## Fnbp1 (Formin-binding protein 1) in Mus musculus [Q80TY0]

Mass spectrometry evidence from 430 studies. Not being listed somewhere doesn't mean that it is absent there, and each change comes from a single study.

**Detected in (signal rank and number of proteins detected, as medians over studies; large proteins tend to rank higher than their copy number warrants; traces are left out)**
• Th2 cells  rank 440 of 7200 (2 studies, 220 to 660)
• lymph node T cells  rank 600 of 7000 (1 study)
• natural killer cells  rank 540 of 4600 (2 studies, 360 to 720)
• cytotoxic T cells  rank 660 of 6600 (5 studies, 610 to 880)
• naive CD8+ T cells  rank 570 of 4700 (2 studies, 540 to 610)
• MutuDC cells  rank 720 of 6400 (1 study)
• dorsal root ganglion macrophages  rank 420 of 1900 (1 study)
• peritoneal exudate cells  rank 680 of 4700 (1 study)
• cortical astrocytes  rank 850 of 6500 (1 study)
• γδT17 cells  rank 840 of 6100 (1 study)
• N9 microglia  rank 860 of 6300 (1 study)
• lung neutrophils  rank 690 of 4000 (2 studies, 610 to 780)
• preosteoclasts  rank 840 of 5600 (1 study)
• CD4+ T cells  rank 890 of 6100 (9 studies, middle half 540 to 1200)
• bone marrow-derived macrophages  rank 860 of 5600 (10 studies, middle half 620 to 1100)
• spleen T cells  rank 670 of 3300 (1 study)
• Hoxb8-derived macrophages  rank 840 of 5100 (2 studies, 560 to 1100)
• B cells  rank 920 of 6000 (3 studies, 900 to 940)
• CD8+ T cells  rank 960 of 6500 (15 studies, middle half 710 to 1200)
• activated B cells  rank 1100 of 7800 (2 studies, 920 to 1200)
• Th17 cells  rank 820 of 4600 (2 studies, 510 to 1100)
• bone marrow neutrophils  rank 770 of 4000 (3 studies, 680 to 800)
• marginal zone B cells  rank 850 of 4900 (1 study)
• splenic marginal zone B cells  rank 850 of 4900 (1 study)
• thalamus  rank 1100 of 8800 (1 study)
• macrophages  rank 940 of 5500 (2 studies, 870 to 1000)
• forebrain  rank 1100 of 7600 (1 study)
• femur  rank 1000 of 6200 (1 study)
• midbrain  rank 940 of 5100 (1 study)
• T-cell blasts  rank 860 of 4100 (1 study)
• T cells  rank 970 of 5100 (4 studies, 520 to 1700)
• pelvis  rank 1100 of 6100 (1 study)
• blood myeloid cells  rank 1100 of 6000 (1 study)
• mast cells  rank 1200 of 6600 (1 study)
• peritoneal mast cells  rank 980 of 4700 (1 study)
• dorsal root ganglion  rank 1300 of 7900 (3 studies, 1100 to 2000)
• IMG microglial cells  rank 1300 of 7700 (2 studies, 1100 to 1500)
• spleen B cells  rank 1100 of 5900 (2 studies, 1100 to 1200)
• activated splenocytes  rank 1000 of 5000 (1 study)
• blood basophils  rank 910 of 3700 (1 study)
• sciatic nerve  rank 1100 of 5500 (6 studies, 880 to 1600)
• splenic red pulp macrophages  rank 1200 of 6400 (1 study)
• naive CD4+ T cells  rank 920 of 3500 (4 studies, 700 to 1000)
• thoracic aorta  rank 1400 of 7900 (1 study)
• spleen  rank 1300 of 6300 (12 studies, middle half 960 to 1600)
• hematopoietic stem cells  rank 1100 of 5100 (2 studies, 570 to 1700)
• forearm bone  rank 1300 of 6400 (1 study)
• cultured microglia  rank 1400 of 7000 (1 study)
• alveolar macrophages  rank 1000 of 4000 (1 study)
• immortalized bone marrow-derived macrophages  rank 1100 of 4400 (5 studies, 450 to 3200)
• preMegE bone marrow progenitors  rank 1100 of 4200 (1 study)
• spinal cord macrophages  rank 1600 of 8400 (1 study)
• Ba/F3 cells  rank 1200 of 4900 (3 studies, 680 to 1200)
• liver sinusoidal endothelial cells  rank 1400 of 6500 (1 study)
• AML cells  rank 1300 of 5600 (1 study)
• J774A.1 cells  rank 1400 of 5900 (1 study)
• glomeruli  rank 1800 of 9700 (1 study)
• blood progenitor cells  rank 1700 of 8300 (1 study)
• thymus  rank 1700 of 7800 (3 studies, 690 to 1800)
• cerebellum  rank 1300 of 4500 (10 studies, middle half 1100 to 1600)
• corpus callosum  rank 1400 of 5100 (2 studies, 380 to 2400)
• frontal cortex  rank 1500 of 5400 (2 studies, 980 to 1900)
• induced regulatory T cells  rank 1200 of 3800 (1 study)
• RAW264.7 cells  rank 1400 of 4900 (5 studies, 1000 to 2400)
• peripheral nerve  rank 1100 of 2900 (1 study)
• lung tumor  rank 1500 of 5500 (1 study)
• activated T cells  rank 970 of 2300 (1 study)
• Hoxb8-derived neutrophils  rank 1300 of 3900 (1 study)
• microglia  rank 1600 of 6100 (8 studies, middle half 1400 to 2100)
• pre-B cells  rank 1200 of 3000 (2 studies, 1100 to 1200)
• bone marrow-derived dendritic cells  rank 1200 of 2900 (2 studies, 1100 to 1200)
• hypothalamus  rank 1700 of 6200 (6 studies, 840 to 2300)
• preCFU-E bone marrow progenitors  rank 1500 of 4400 (1 study)
• lineage-negative bone marrow cells  rank 1400 of 4000 (1 study)
• ML-1 cells  rank 1900 of 7000 (1 study)
• Purkinje cells  rank 1100 of 2600 (1 study)
• striatum  rank 1700 of 5700 (7 studies, 1300 to 3000)
• immortalized macrophages  rank 1300 of 3400 (2 studies, 570 to 2100)
• RAW264.7 cells (Mus musculus with Streptococcus suis)  rank 1200 of 2800 (1 study)
• cerebral cortex  rank 1900 of 6600 (9 studies, middle half 1700 to 2300)
• colon  rank 2100 of 8200 (4 studies, 1200 to 3200)
• spinal cord  rank 1300 of 3300 (5 studies, 1200 to 1800)
• prefrontal cortex  rank 1800 of 5600 (4 studies, 1700 to 1900)
• olfactory bulb  rank 1700 of 5200 (2 studies, 1600 to 1800)
• large intestine  rank 2000 of 7300 (1 study)
• calvaria  rank 1700 of 4600 (1 study)
• splenic CD4+ T cells  rank 1000 of 1700 (1 study)
• ventral tegmental area  rank 1400 of 3200 (1 study)
• bone marrow-derived dendritic cells (Mus musculus with Murine coronavirus)  rank 1300 of 2600 (1 study)
• bone marrow  rank 2000 of 6200 (3 studies, 1300 to 2100)
• brain  rank 1900 of 5200 (38 studies, middle half 1400 to 2500)
• podocytes  rank 1900 of 5500 (2 studies, 1700 to 2200)
• MH22a cells  rank 2100 of 6300 (1 study)
• bone marrow pro/pre-B cells  rank 1700 of 4200 (1 study)
• BMA3.1A7 cells  rank 2000 of 5500 (1 study)
• LLC cells  rank 2000 of 5500 (1 study)
• LSK hematopoietic stem and progenitor cells  rank 1000 of 1500 (1 study)
• astrocytes  rank 2200 of 6800 (2 studies, 1900 to 2500)
• Hoxb8 progenitor cells  rank 1900 of 4800 (1 study)
• brainstem  rank 1900 of 5000 (2 studies)
• epididymal white adipose tissue  rank 2000 of 5500 (4 studies, 1800 to 3700)
• fibroblasts  rank 2400 of 7900 (1 study)
• bone marrow-derived macrophages (Mus musculus with Mycobacterium avium)  rank 1300 of 2100 (1 study)
• peritoneal macrophages  rank 2300 of 6800 (1 study)
• bone marrow monocytes  rank 1800 of 4100 (1 study)
• intestine  rank 2200 of 6000 (4 studies, 1600 to 2500)
• hippocampal neurons  rank 2500 of 7300 (2 studies, 2400 to 2600)
• cardiac endothelial cells  rank 1400 of 2100 (1 study)
• nucleus accumbens  rank 2200 of 5400 (1 study)
• jejunum  rank 2600 of 7600 (2 studies, 1200 to 4000)
• gonadal white adipocytes  rank 2700 of 7600 (1 study)
• synovial fluid  rank 1300 of 2000 (1 study)
• BV-2 cells  rank 2400 of 6100 (4 studies, 890 to 3100)
• kidney glomerulus  rank 2900 of 8800 (1 study)
• leukemia stem cells  rank 2400 of 6100 (2 studies, 1500 to 3400)
• hematopoietic progenitor cells  rank 2500 of 6600 (1 study)
• spinal cord neural stem cells  rank 2300 of 5400 (1 study)
• activated CD4+ T cells  rank 2100 of 4600 (2 studies, 1400 to 2900)
• E0771 cells  rank 2400 of 6000 (1 study)
• bone marrow inflammatory monocytes  rank 2600 of 6700 (1 study)
• neural retina  rank 2500 of 6200 (2 studies, 2100 to 2900)
• liver-recruited macrophages  rank 2200 of 4600 (1 study)
• paw skin  rank 2700 of 6900 (2 studies, 2100 to 3300)
• lung  rank 2400 of 5700 (18 studies, middle half 2100 to 3200)
• Hoxb8-FL cells  rank 1700 of 2600 (1 study)
• visceral adipose tissue  rank 2600 of 6300 (2 studies, 2200 to 3100)
• stomach  rank 3000 of 7700 (3 studies, 1800 to 3900)
• hippocampus  rank 2500 of 5200 (25 studies, middle half 1800 to 2600)
• gonadal adipose tissue  rank 2700 of 6400 (1 study)
• cortical neurons  rank 3000 of 7700 (2 studies, 2700 to 3400)
• NSC-34 cells  rank 2700 of 6300 (1 study)
• embryo head  rank 3000 of 7400 (1 study)
• cecum  rank 2300 of 4200 (1 study)
• pancreas  rank 3100 of 7400 (2 studies, 1100 to 5000)
• tenocytes  rank 2800 of 6200 (1 study)
• skin fibroblasts  rank 2600 of 5400 (1 study)
• brown adipose tissue  rank 2800 of 6000 (4 studies, 1700 to 4100)
• glomerulus  rank 2900 of 6300 (3 studies, 2400 to 3700)
• heart left ventricle  rank 2600 of 5100 (2 studies, 2200 to 3000)
• skin  rank 2700 of 5400 (2 studies, 1500 to 3900)
• retina  rank 2600 of 5300 (6 studies, 2000 to 2900)
• NIH-3T3 cells  rank 2900 of 6200 (4 studies, 2000 to 4100)
• posterior presomitic mesoderm  rank 3200 of 7400 (1 study)
• subcutaneous adipose tissue  rank 2900 of 6200 (2 studies, 2600 to 3300)
• liver endothelial cells  rank 2400 of 4100 (1 study)
• adipose tissue  rank 3000 of 6500 (1 study)
• muscle  rank 2200 of 3500 (1 study)
• osteoclasts  rank 2200 of 3400 (1 study)
• mesangial cells  rank 2300 of 3500 (1 study)
• lung fibroblasts  rank 3200 of 7100 (1 study)
• liver  rank 3100 of 6500 (25 studies, middle half 2600 to 4400)
• small intestine  rank 3100 of 6000 (2 studies, 2600 to 3600)
• cortical GFP-negative cells  rank 2700 of 4700 (1 study)
• right atrium  rank 3000 of 5500 (2 studies, 2700 to 3200)
• heart  rank 2800 of 4900 (12 studies, middle half 2400 to 3100)
• aorta  rank 2600 of 4200 (2 studies, 2200 to 3100)
• cortico-hippocampal neurons  rank 2500 of 3800 (1 study)
• kidney  rank 3200 of 5900 (14 studies, middle half 2700 to 3800)
• left atrium  rank 3000 of 5300 (2 studies, 2800 to 3200)
• embryonic fibroblasts  rank 3400 of 6800 (14 studies, middle half 2400 to 4000)
• diaphragm  rank 3200 of 6100 (1 study)
• sublingual gland  rank 2600 of 3900 (1 study)
• pluripotent stem cells  rank 3500 of 7000 (1 study)
• subcutaneous white adipose tissue  rank 3200 of 6100 (3 studies, 2400 to 3600)
• hepatoma cells  rank 3900 of 8600 (1 study)
• embryonic stem cells  rank 3200 of 5900 (14 studies, middle half 3000 to 3600)
• B16-F10 cells  rank 3700 of 7400 (1 study)
• anterior presomitic mesoderm  rank 3800 of 7500 (1 study)
• C2C12 cells  rank 3700 of 7200 (1 study)
• spinal cord stem cell cultures  rank 3100 of 4900 (1 study)
• somites  rank 3800 of 7500 (1 study)
• ovary  rank 3700 of 6900 (2 studies, 1900 to 5500)
• left ventricle  rank 3100 of 4900 (1 study)
• forebrain excitatory neurons  rank 3100 of 4700 (1 study)
• bEnd.3 cells  rank 3300 of 5300 (2 studies, 3100 to 3500)
• cortex  rank 3400 of 5400 (2 studies, 2900 to 3800)
• Hepa 1-6 cells  rank 4000 of 7800 (1 study)
• right ventricle  rank 3300 of 5100 (1 study)
• calvarial osteoblasts  rank 3300 of 4800 (1 study)
• skeletal muscle  rank 4100 of 7500 (2 studies, 3800 to 4500)
• spermatogonia  rank 4100 of 7300 (1 study)
• neuroblastoma tumor  rank 4400 of 8200 (2 studies, 4200 to 4600)
• mini-oocytes  rank 3800 of 6000 (1 study)
• ileum  rank 3900 of 6100 (1 study)
• brain endothelial cells  rank 4300 of 7200 (1 study)
• colon epithelial cells  rank 4300 of 7300 (2 studies, 4000 to 4600)
• pancreatic islets  rank 4000 of 5900 (1 study)
• primary neurons  rank 5000 of 9200 (1 study)
• proximal colon  rank 4100 of 5900 (1 study)
• distal colon  rank 4100 of 6000 (1 study)
• MIN6 cells  rank 5000 of 8300 (1 study)
• kidney tubules  rank 4500 of 6600 (1 study)
• mammary xenograft tumor (Homo sapiens with Mus musculus)  rank 5700 of 8100 (1 study)

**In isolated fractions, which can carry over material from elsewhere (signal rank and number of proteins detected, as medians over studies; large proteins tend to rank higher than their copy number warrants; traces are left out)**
• tail tendon, soluble fraction  rank 190 of 2600 (1 study)
• primary hepatocytes, culture medium  rank 300 of 2900 (1 study)
• T-cell blasts, T-cell immunological synaptosomes  rank 410 of 3300 (1 study)
• induced regulatory T cells, cell surface  rank 450 of 2400 (1 study)
• bone marrow, cytoplasm  rank 890 of 7300 (1 study)
• T-cell blasts, exosomes  rank 800 of 3100 (1 study)
• MH-S cells, extracellular vesicles  rank 950 of 4300 (1 study)
• bone marrow neutrophils, neutrophil extracellular traps  rank 1000 of 4600 (1 study)
• brain and spinal cord, myelin  rank 1100 of 4400 (1 study)
• cerebral cortex, synaptoneurosomes  rank 1600 of 8600 (1 study)
• inferior colliculus, synaptosome-enriched P2 fraction  rank 1300 of 4700 (1 study)
• lung, nuclear extract  rank 1900 of 7400 (1 study)
• brain microvessels, microvascular fragments  rank 2300 of 9100 (1 study)
• bone marrow, membranes  rank 2400 of 8500 (1 study)

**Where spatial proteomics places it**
• cytosol  RAW264.7 cells

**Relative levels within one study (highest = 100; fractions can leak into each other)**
• podocytes 100, mesangial cells 47, glomerular endothelial cells 25
• brain 100, kidney 43, liver 33
• spleen 100, thymus 86, lung 25
• cultured microglia 100, microglia 47, BV-2 cells 31
• brain 100, kidney 45, liver 30
• brain 100, spleen 75, stomach 72, large intestine 65, down to skeletal muscle 18
• sciatic nerve 100, dorsal spinal cord 61, dorsal root ganglion 59, paw skin 30
• fractions of neural stem cells: cytosol 100, whole 72, nucleus 49
• cerebellum 100, tectum 75, septum 56, striatum 54, down to frontal cortex 39

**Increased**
• Fa2h knockout vs wild type, at 13 months of age, in myelin purified from brains of mice: 1.6× (n=3)
• 4 weeks vs 1 week of age, in brain of C57BL/6J mice: 1.9× (n=9)
• treated vs untreated, in distal colon of mice: 1.5× (n=8)
• Lsd1 knockout vs wild type, in mouse CCE embryonic stem cells: 1.5× (n=4)
• 4 weeks high-fat diet then 4 weeks chow vs 8 weeks regular chow, in epididymal visceral white adipose tissue of mice: 2.5× (n=5)
• heterozygous Chchd10 mutant knock-in vs wild type, in heart tissue of mice: 1.4× (n=4)
• day 4 neutrophils vs day 0 progenitors, control cells, in neutrophils differentiated from mouse Hoxb8 cells for 4 days vs mouse Hoxb8 cell-derived progenitors, before differentiation: 1.9× (n=3)
• liver-specific Uox knockout vs control, in kidney of mice with hepatocyte-specific Uox deletion and control mice: 1.7× (n=6)
• hepatocyte Tsc1 knockout with RagA GTP vs wild type, in livers of adult female mice after 24 h fasting: 1.5× (n=4)
• advanced NASH (fibrotic) vs normal, in liver of mice: 1.6× (n=8)
• hepatocyte-specific Atg7 knockout vs control, in cytoplasmic fraction of livers from 3-month-old C57BL/6 mice: 2.6×
• tirapazamine-resistant subline (kept in 5 µM tirapazamine) vs parental line, in mouse MH22a hepatoma cells: 1.4× (n=3)
• cerulein-induced acute pancreatitis vs sham, in pancreas of mice: 1.8× (n=6)
• Pkp2 conditional knockout vs control, in right ventricle of mice: 1.4× (n=5)
• 4 weeks vs 1 week of age, in spleen of C57BL/6J mice: 2.3× (n=10)

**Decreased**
• TLR9 ligand added vs none, in wild-type B cells stimulated with anti-IgM and anti-CD40, in splenic CD23+ B cells from mice, purified and stimulated in vitro: 1.3× (n=4)
• quizartinib (24 h) vs untreated, in mouse Ba/F3 cells expressing FLT3-ITD with the insertion in the tyrosine kinase domain: 1.6× (n=4)
• CD3/CD28 stimulation for 48 h vs not stimulated, Foxk1 knockout, in CD8+ T cells from wild-type mice: 2.2× (n=4)
• wild-type C. rodentium-attached cells (6 dpi) vs uninfected, in EpCAM+ colonic epithelial cells sorted from distal colon of C57BL/6 mice: 1.5× (n=3)
• CRM12 C. rodentium-attached cells (6 dpi) vs uninfected, in EpCAM+ colonic epithelial cells sorted from distal colon of C57BL/6 mice: 1.7× (n=3)
• CYLD-deficient vs wild-type, day 3 of reprogramming, in mouse embryonic fibroblasts and early iPSC colonies during reprogramming with Yamanaka factors: 1.9× (n=3)
• CYLD-deficient vs wild-type, day 4 of reprogramming, in mouse embryonic fibroblasts and early iPSC colonies during reprogramming with Yamanaka factors: 2× (n=3)
• day 3 vs day 0 of reprogramming, CYLD-deficient, in mouse embryonic fibroblasts and early iPSC colonies during reprogramming with Yamanaka factors: 1.7× (n=3)
• 48 h of epiblast-like cell induction vs untreated, in mouse embryonic stem cells (E14TG2a) differentiated towards epiblast-like cells: 1.5× (n=4)
• 72 h of epiblast-like cell induction vs untreated, in mouse embryonic stem cells (E14TG2a) differentiated towards epiblast-like cells: 2.3× (n=4)
• serum/LIF steady state vs 2iL ground state, in mouse E14Tg2a embryonic stem cells: 1.7× (n=3)
• epiblast-like stem cells (72 h) vs 2iL ground state, in mouse E14Tg2a embryonic stem cells: 1.9× (n=3)
• 2iL to serum/LIF for 3 days vs 2iL, in mouse E14Tg2a embryonic stem cells: 1.6× (n=3)
• 2iL to serum/LIF for 7 days vs 2iL, in mouse E14Tg2a embryonic stem cells: 1.8× (n=3)
• epiblast-like cells (48 h differentiation) vs naive embryonic stem cells, both wild type, in epiblast-like cells differentiated for 48 h from mouse J1 embryonic stem cells vs naive mouse J1 embryonic stem cells cultured in 2i/LIF: 3.4× (n=3)
• LPS (6 h) vs untreated, in immortalized mouse macrophages (wild type): 1.6× (n=3)
• LPS (24 h) vs untreated, in immortalized mouse macrophages (wild type): 2.6× (n=3)
• LPS (6 h) vs untreated, in MARCKS knockout cells, in immortalized mouse macrophages with CRISPR MARCKS knockout: 1.7× (n=3)
• LPS (24 h) vs untreated, in MARCKS knockout cells, in immortalized mouse macrophages with CRISPR MARCKS knockout: 1.7× (n=3)
• 4 weeks vs 1 week of age, in liver of C57BL/6J mice: 1.8× (n=10)
• APP NL-G-F knock-in vs wild type, 12 months old, in CD11b-positive microglia isolated from cerebrum of mice: 2.1× (n=3)
• 24 h 2D culture of primary hepatocytes vs whole liver, in primary hepatocytes isolated from liver of adult male C57BL/6NTac mice and 2D-cultured vs liver of adult male C57BL/6NTac mice: 3.3× (n=8)

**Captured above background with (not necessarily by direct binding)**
• hydroxylamine-treated vs no-hydroxylamine control, LPS-stimulated cells, in acyl-biotin exchange pull-downs from immortalized mouse bone marrow-derived macrophages: 5.4× (n=3)
• APEX2 labeling vs APEX2-negative control, in streptavidin pull-downs from striatum of adult mice with APEX2 expressed in dopaminergic neurons: quantified only in Str APEX2 (n=4)
• Anxa1-Cre APEX2 pull-down vs Cre-negative control, Lrrk2 G2019S vehicle, in streptavidin pull-downs of APEX2-biotinylated proteins from the striatum of adult mice with Anxa1-Cre-targeted dopamine axons: 12× (n=3)

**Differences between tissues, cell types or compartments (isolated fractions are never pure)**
• isolated brain endothelial cells vs full brain tissue, in Mus musculus: 2.8× lower (n=4)
• cerebellum vs hippocampus, males, in Mus musculus synaptic membranes: 2.7× higher (n=4)
• cerebellum vs frontal cortex, in Mus musculus: 2.5× higher (n=8)
• GFP-positive interneurons vs GFP-negative cells, both sham, in Mus musculus: 1.8× higher (n=6)
• kidney vs brain, in Mus musculus: 2.3× lower (n=2)
• kidney vs brain, in Mus musculus: 2.2× lower (n=2)
• liver vs brain, in Mus musculus: 3× lower (n=2)
• liver vs brain, in Mus musculus: 3.3× lower (n=2)
• lung vs kidney, in Mus musculus: quantified only in lung (n=3)
• lung vs liver, ZT7, in Mus musculus nuclear extract: 3× higher (n=3)
• mesangial cells vs endothelial cells, in Mus musculus: 1.8× higher (n=5)
• nucleus vs cytosol, in mouse neural stem cells: 2.1× lower (n=4)
• sorted mast cells vs total peritoneal exudate cells, in Mus musculus: 1.6× lower (n=6)
• pDC vs cDC1, in Mus musculus: 2.5× lower (n=4)
• podocytes vs endothelial cells, in Mus musculus: 3.6× higher (n=5)
• preCFU-E vs preMegE, both wild type, in Mus musculus: 1.5× lower (n=3)
• TIS vs parental cell lysate, in Mus musculus T-cell blasts: 3.8× higher (n=3)
• exosomes vs parental cell lysate, in Mus musculus T-cell blasts: 2× higher (n=3)
• TIS vs parental cell lysate, in Mus musculus T-cell blasts: 4× higher (n=3)

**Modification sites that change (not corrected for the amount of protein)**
• S296 phosphorylation (Q80TY0): antimycin A vs untreated, both insulin-stimulated, in mouse 3T3-L1 adipocytes differentiated in culture: 1.7× higher (n=4)
• S296 phosphorylation (Q80TY0): antimycin A vs untreated, both unstimulated, in mouse 3T3-L1 adipocytes differentiated in culture: 1.7× higher (n=4)
• S296 phosphorylation (Q80TY0): 72 h of epiblast-like cell induction vs untreated, in mouse embryonic stem cells (E14TG2a) differentiated towards epiblast-like cells: 5.1× lower (n=4)
• S299 phosphorylation (Q80TY0): BCNU and auranofin (2 h) vs untreated, both without insulin, in 3T3-L1 adipocytes differentiated in culture from fibroblasts: 2.3× lower (n=4)
• S299 phosphorylation (Q80TY0): insulin stimulation vs no insulin, both untreated, in 3T3-L1 adipocytes differentiated in culture from fibroblasts: 1.9× lower (n=4)
• S299 phosphorylation (Q80TY0): insulin (100 nM, 10 min) vs no insulin, in control cells, in mouse 3T3-L1 adipocytes differentiated in culture: 2× lower (n=6)
• S299 phosphorylation (Q80TY0): insulin (100 nM, 10 min) vs no insulin, in dexamethasone-treated cells, in mouse 3T3-L1 adipocytes differentiated in culture: 2× lower (n=4)
• S299 phosphorylation (Q80TY0): insulin (100 nM, 10 min) vs no insulin, in TNF-treated cells, in mouse 3T3-L1 adipocytes differentiated in culture: 1.7× lower (n=4)
• S299 phosphorylation (Q80TY0): insulin (100 nM, 10 min) vs no insulin, in MPQ-treated cells, in mouse 3T3-L1 adipocytes differentiated in culture: 1.8× lower (n=4); this study has 4 more such comparisons
• S299 phosphorylation (UID77981): 0.1 Gy X-rays vs unirradiated, 0.5 h after irradiation, in mouse IB10 embryonic stem cells: 1.8× lower (n=6)
• S299 phosphorylation (Q80TY0): day 3 vs day 1 after plating, Erk1 R84H, in mouse NIH3T3 cell clones stably expressing human Erk1: 2.9× lower (n=3)
• S302 phosphorylation (Q80TY0): insulin (100 nM, 10 min) vs no insulin, in dexamethasone-treated cells, in mouse 3T3-L1 adipocytes differentiated in culture: 2.6× lower (n=4)
• S302 phosphorylation (Q80TY0): insulin (100 nM, 10 min) vs no insulin, in antimycin A-treated cells, in mouse 3T3-L1 adipocytes differentiated in culture: 4.8× lower (n=4)
• S303 phosphorylation (Q80TY0): insulin (100 nM, 10 min) vs no insulin, in dexamethasone-treated cells, in mouse 3T3-L1 adipocytes differentiated in culture: 12× lower (n=4)
• S346 phosphorylation (Q80TY0): insulin (100 nM, 10 min) vs no insulin, in TNF-treated cells, in mouse 3T3-L1 adipocytes differentiated in culture: 11× higher (n=4)
• S358 phosphorylation (Q80TY0): insulin (100 nM, 10 min) vs no insulin, in control cells, in mouse 3T3-L1 adipocytes differentiated in culture: 2× higher (n=6)
• S358 phosphorylation (Q80TY0): insulin (100 nM, 10 min) vs no insulin, in dexamethasone-treated cells, in mouse 3T3-L1 adipocytes differentiated in culture: 2.6× higher (n=4)
• S358 phosphorylation (Q80TY0): insulin (100 nM, 10 min) vs no insulin, in MPQ-treated cells, in mouse 3T3-L1 adipocytes differentiated in culture: 1.8× higher (n=4)
• S496 phosphorylation (Q80TY0): dexamethasone vs untreated, both insulin-stimulated, in mouse 3T3-L1 adipocytes differentiated in culture: 2.5× higher (n=4)
• S496 phosphorylation (Q80TY0): HBSS starvation (1 h) vs fed DMEM, in ULK1-re-expressing cells, in ULK1/ULK2 double knockout mouse embryonic fibroblasts: 1.7× lower (n=5)
• T294 phosphorylation (Q80TY0): 4OHT induction of cRAF-ErT2 (2 h) vs non-induced, both with DMSO, in Erk1-knockout, Erk2-null mouse embryonic stem cells expressing analogue-sensitive Erk2 Q103A and inducible cRAF-ErT2: 1.6× higher (n=3)
• T294 phosphorylation (Q80TY0): 32 °C vs 37 °C, both in 350 mOsm/l medium, in quiescent primary lung fibroblasts from mice, grown to confluence in culture: 2.4× lower (n=2)
• Y499 phosphorylation (Q80TY0): dexamethasone vs untreated, both insulin-stimulated, in mouse 3T3-L1 adipocytes differentiated in culture: 1.5× higher (n=4)